**PA14_26620 – Translation initiation factor 2 in Pseudomonas aeruginosa**

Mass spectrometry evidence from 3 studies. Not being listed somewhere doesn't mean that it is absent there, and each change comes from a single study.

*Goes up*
* Pseudomonas aeruginosa PA14 cells grown in metal-replete chemically defined medium; 10 µM calprotectin vs untreated: 8x (n=5)
* Pseudomonas aeruginosa UCBPP-PA14 cells in MOPS minimal medium; 24 h carbon starvation (after nitrogen starvation) vs 48 h nitrogen starvation: 2.3x (n=4)

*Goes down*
* Pseudomonas aeruginosa PA14 liquid cultures; 3 h vs 1 h of growth: 4.6x (n=4)
* Pseudomonas aeruginosa PA14 liquid cultures; 10 h vs 1 h of growth: 3.2x (n=4)